== Trypanosoma cruzi TCDM_07856 – Dynein heavy chain ==

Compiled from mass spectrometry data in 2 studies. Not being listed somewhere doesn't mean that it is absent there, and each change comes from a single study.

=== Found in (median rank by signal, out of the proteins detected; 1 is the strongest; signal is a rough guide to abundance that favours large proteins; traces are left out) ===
• cultured cells	#1500 of 3400 (2 studies, 1200 to 1700)
• cultured cells (Trypanosoma cruzi with Rattus norvegicus)	#1500 of 3100 (1 study)

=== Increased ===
• Trypanosoma cruzi Sylvio X10 metacyclic trypomastigotes purified from culture vs Trypanosoma cruzi Sylvio X10 epimastigotes from axenic culture; metacyclic trypomastigotes vs epimastigotes: 3.6-fold (n=4)
• Trypanosoma cruzi Sylvio X10 cell culture-derived trypomastigotes from infected H9-C2 cardiomyocyte cultures vs Trypanosoma cruzi Sylvio X10 epimastigotes from axenic culture; cell-derived trypomastigotes vs epimastigotes: 2.3-fold (n=4)